# LOC_Os03g40180 (Ribosomal protein L15) in Oryza sativa

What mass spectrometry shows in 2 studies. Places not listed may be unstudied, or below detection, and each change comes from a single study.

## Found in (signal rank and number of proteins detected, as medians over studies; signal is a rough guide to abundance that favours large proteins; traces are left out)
- leaf (Oryza sativa with Magnaporthe oryzae) — #260 of 2300 (1 study)
- shoot (Oryza sativa with Rhizoctonia solani) — #2900 of 4300 (1 study)
- shoot — #2900 of 4300 (1 study)

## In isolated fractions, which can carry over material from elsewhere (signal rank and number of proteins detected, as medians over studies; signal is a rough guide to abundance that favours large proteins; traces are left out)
- shoot, extracellular vesicles — #520 of 3900 (1 study)
- shoot, extracellular vesicles (Oryza sativa with Rhizoctonia solani) — #570 of 3300 (1 study)